**LOC100911847 (40S ribosomal protein S14) in Rattus norvegicus**

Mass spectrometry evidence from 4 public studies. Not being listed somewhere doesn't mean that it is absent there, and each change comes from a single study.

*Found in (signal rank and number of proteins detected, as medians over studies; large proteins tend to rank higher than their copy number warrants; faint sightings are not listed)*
- heart: rank 1100 of 4400 (3 studies, 860 to 1700)
- Sertoli cells: rank 1500 of 4400 (1 study)
- spermatids: rank 1900 of 4200 (1 study)
- spermatocytes: rank 2000 of 4300 (1 study)